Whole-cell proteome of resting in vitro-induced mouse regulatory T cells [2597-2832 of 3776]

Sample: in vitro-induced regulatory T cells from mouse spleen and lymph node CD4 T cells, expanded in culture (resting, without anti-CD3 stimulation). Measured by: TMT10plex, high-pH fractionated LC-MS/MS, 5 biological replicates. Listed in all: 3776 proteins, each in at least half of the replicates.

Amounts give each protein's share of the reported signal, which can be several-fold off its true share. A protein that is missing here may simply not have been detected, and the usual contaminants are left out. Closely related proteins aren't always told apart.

Rank,Symbol,Amount (ppm)
2597,Terf2ip,45
2598,Nopchap1,45
2599,Mtx1,45
2600,Orc1,45
2601,Cert1,44
2602,Ppwd1,44
2603,Znf148,44
2604,Cog5,44
2605,Ciapin1,44
2606,Rab8b,44
2607,Stx12,44
2608,Gclm,44
2609,Akr1c13,44
2610,Osbp,44
2611,Pkp2,44
2612,Src,44
2613,Rab5b,44
2614,Tipin,44
2615,Pcyox1l,44
2616,Afdn,44
2617,Sephs1,44
2618,Pycr2,44
2619,Plk1,44
2620,Setdb1,44
2621,Rbm27,44
2622,Igf2bp2,44
2623,Wdr26,44
2624,Cops7a,44
2625,Mical3,44
2626,Slc25a24,44
2627,Tmem209,44
2628,Slain1,44
2629,Dnajc17,44
2630,Upf2,44
2631,Crebbp,43
2632,Paxx,43
2633,Csnk2a2,43
2634,Naa10/Naa11,43
2635,Gbp9,43
2636,Pole,43
2637,Golga5,43
2638,Cbx4,43
2639,Nsa2,43
2640,Atm,43
2641,Dmap1,43
2642,Mrps11,43
2643,Mapk9,43
2644,Arfgef1,43
2645,Abcf2,43
2646,Ndufb9,43
2647,Ncapd3,43
2648,Smg8,43
2649,Kpna6,43
2650,Arpc5l,43
2651,Vgll4,43
2652,R3hdm2,43
2653,Emc8,42
2654,Ndufb3,42
2655,Tmco6,42
2656,Stx6,42
2657,RtcA,42
2658,Bola2,42
2659,Mcl1,42
2660,Abraxas1,42
2661,Clasrp,42
2662,Ddx47,42
2663,Suds3,42
2664,Zswim8,42
2665,Vma12,42
2666,Tigar,42
2667,Uck2,42
2668,Dennd1a,42
2669,Ykt6,42
2670,Mrpl4,42
2671,Mrpl21,42
2672,Sugp2,42
2673,Ankrd13a,42
2674,Morf4l1,42
2675,Stub1,42
2676,Usp9x,42
2677,Tox4,42
2678,Pycr3,42
2679,Pdhx,42
2680,Tradd,41
2681,Kiaa2013,41
2682,Arhgef7,41
2683,Zbtb1,41
2684,Gfus,41
2685,Pgm3,41
2686,Epsti1,41
2687,Scyl3,41
2688,Terf1,41
2689,Cope,41
2690,Irak1,41
2691,Rc3h2,41
2692,Uba6,41
2693,Shoc2,41
2694,Dohh,41
2695,Tatdn2,41
2696,Kansl2,41
2697,Tmed7,41
2698,Rap1a,41
2699,Tasor,41
2700,Mtor,41
2701,Tut4,41
2702,U2af1l4,41
2703,Svil,41
2704,Wdr53,41
2705,Atxn7,41
2706,Prdx5,41
2707,Seh1l,41
2708,Gfap/Krt74,41
2709,Znf622,41
2710,Med15,41
2711,H2-Ab1,41
2712,Paxbp1,41
2713,Pdxdc1,41
2714,Capns1,41
2715,Adam10,41
2716,Il12rb1,41
2717,Aamp,40
2718,Mrpl38,40
2719,Tfip11,40
2720,Trmt10a,40
2721,Snap29,40
2722,Stx5,40
2723,Vbp1,40
2724,Otud4,40
2725,Fchsd2,40
2726,Card19,40
2727,Nop16,40
2728,Leo1,40
2729,Fdx1,40
2730,Rufy1,40
2731,Agap3,40
2732,Tnrc6c,40
2733,Nufip2,40
2734,Tbc1d15,40
2735,Gfpt1/Gfpt2,40
2736,Map2k7,40
2737,Ndrg3,40
2738,Trp53i11,40
2739,Snx25,40
2740,Ermp1,40
2741,Pcif1,40
2742,Znfx1,39
2743,Chek1,39
2744,Dnajb4/Dnajb5,39
2745,Heatr6,39
2746,Rnf220,39
2747,Dcaf1,39
2748,Mrps18b,39
2749,Ttc9c,39
2750,Asxl1,39
2751,Arl2bp,39
2752,Tcea3,39
2753,Ube2k,39
2754,Smg1,39
2755,Vps52,39
2756,Tm9sf3,39
2757,Cd48,39
2758,Nedd1,39
2759,Ripk2,39
2760,Brd2,39
2761,Psmd12,39
2762,Dgcr8,39
2763,Arhgef5,38
2764,Srpra,38
2765,Rpusd2,38
2766,Ltv1,38
2767,Ssh2,38
2768,Gata3,38
2769,Pan2,38
2770,Rbm42,38
2771,Nt5c2,38
2772,Septin8,38
2773,Unc119b,38
2774,Tbce,38
2775,Idh1,38
2776,Gabpb2,38
2777,Nomo1,38
2778,Arl14ep,38
2779,Tbrg4,38
2780,Man2b2,38
2781,Gxylt1,38
2782,Acad9,38
2783,Trappc8,38
2784,Elp4,38
2785,Ppm1h,38
2786,Ints5,38
2787,Topbp1,38
2788,Rnaseh2c,38
2789,Gpatch11,38
2790,Q8C3W1,37
2791,Nup35,37
2792,Utp20,37
2793,Znf598,37
2794,Tsc22d4,37
2795,Phf1,37
2796,Mia3,37
2797,Egln1,37
2798,Hps1,37
2799,Rabgap1l,37
2800,Rps6ka4,37
2801,Nr4a3,37
2802,Brix1,37
2803,Secisbp2,37
2804,Eif2d,37
2805,Capza2,37
2806,Ttf1,37
2807,Fam50a,37
2808,Pold2,37
2809,Cog6,37
2810,Crlf2,37
2811,Sqstm1,37
2812,Dapk3,37
2813,Map3k1,37
2814,Tmem214,37
2815,Ripor1,37
2816,Cdan1,37
2817,Thoc2,37
2818,Atp6v1e1,37
2819,Kmt2c,37
2820,Cyfip1,37
2821,Xiap,37
2822,Dok1,37
2823,Ctnna1,37
2824,Trim30a,37
2825,Wwp2,37
2826,Golga4,37
2827,Nol8,37
2828,Ppm1m,37
2829,Picalm,37
2830,Toe1,37
2831,Ccdc186,36
2832,Zzef1,36